Title: Small molecules in DMEM conditioned by mouse OP9 bone marrow stromal cells

Mouse OP9 bone marrow stromal cells, which support blood-cell development and can be induced to become fat cells, were kept undifferentiated and allowed to condition DMEM with 10% fetal bovine serum for three days. The spent medium was then profiled. It serves as the non-adipocyte comparison in a study of how bone marrow fat cells alter the environment of B-cell acute lymphoblastic leukemia cells.

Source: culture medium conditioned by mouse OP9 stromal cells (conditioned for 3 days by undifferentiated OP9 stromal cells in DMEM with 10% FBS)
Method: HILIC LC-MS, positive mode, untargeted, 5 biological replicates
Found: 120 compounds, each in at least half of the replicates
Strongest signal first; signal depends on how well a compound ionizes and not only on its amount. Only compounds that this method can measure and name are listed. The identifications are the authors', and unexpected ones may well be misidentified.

rank	name
1	Pyroglutamic acid or Oxoproline
2	Leucine
3	Isoleucine
4	Tyrosine
5	Arginine
6	Valine or Norvaline
7	Nicotinamide
8	Lysine
9	Histidine
10	Cystine
11	Choline
12	Tryptophan
13	Proline
14	Pantothenic acid
15	Betaine or 5-Aminopentanoic acid
16	Methionine
17	Creatinine
18	Threonine or Homoserine
19	Glutamine
20	Creatine
21	Thiamine
22	LPC 16:0
23	Carnitine
24	Ornithine
25	Methyl 4-aminobutyrate
26	Pyridoxine
27	1-Aminocyclopropanecarboxylic acid
28	LPC 18:1
29	Hydroxyproline
30	Alanine
31	LPC 18:0
32	1-Methylhistidine
33	Asymmetric dimethylarginine or Symmetric dimethylarginine
34	CAR 2:0
35	Glutamic acid
36	Riboflavin
37	4-Guanidinobutanoic acid
38	Folic acid
39	N-Acetylornithine
40	Hexitol
41	CAR 4:0
42	Uric acid
43	Serine
44	PC 34:1
45	Allantoin
46	N6,N6,N6-Trimethyllysine
47	Hippuric acid
48	Deoxycytidine
49	CAR 3:0
50	3-Methylhistidine
51	N-Methylalanine or 2-Aminoisobutyric acid
52	PC 38:6
53	4-Acetamidobutanoic acid
54	Carnosine
55	Acetylcholine
56	LPC 16:1
57	CAR 5:0
58	Indole-3-acetic acid
59	Kynurenine
60	PC 36:4
61	Pipecolic acid
62	PC 40:6
63	Cystathionine
64	Cytosine
65	2-Aminoadipic acid
66	Xanthine
67	Homocystine
68	Kynurenic acid
69	5-Hydroxyindoleacetic acid
70	2-Aminoisobutyric acid or Gamma-aminobutyric acid
71	PC 38:4
72	Asparagine
73	N-Acetyllysine
74	Methionine sulfone
75	PC 36:2
76	Uracil
77	Indole-3-ethanol
78	Taurine
79	5-Aminolevulinic acid
80	Uridine
81	LPC 18:2
82	Citrulline
83	Glycochenodeoxycholic acid
84	N-Acetylhexosamine
85	Hypoxanthine
86	PC 34:2
87	Guanine
88	1-Methyladenosine
89	Indole-3-acetaldehyde
90	N-Acetylphenylalanine
91	Deoxyguanosine or Adenosine
92	Nicotinic acid
93	N-Acetylserine
94	Glutathione disulfide
95	Thymine
96	N-Acetyltryptophan
97	Guanosine
98	Ureidopropionic acid
99	Glycocholic acid
100	Erythritol or Threitol
101	Cysteine
102	Phosphocholine
103	N-Acetylproline
104	Lumichrome
105	Biliverdin
106	4-Quinolinecarboxylic acid
107	Guanidinosuccinic acid
108	N-Acetylaspartic acid
109	3-Methyladenine
110	Adenine
111	N-Acetylleucine
112	N-Acetylmethionine
113	5'-Deoxyadenosine
114	Biotin
115	Aspartic acid
116	3-Hydroxyanthranilic acid
117	N-Acetylasparagine
118	Inosine
119	4-Aminobenzoic acid
120	N-Acetylputrescine

The profile is still dominated by the medium's essential amino acids and vitamins, but proline, alanine and ornithine rank higher than in fresh medium. Hypoxanthine falls far down the list. This fits cells releasing amino acids they make themselves and taking up serum purines.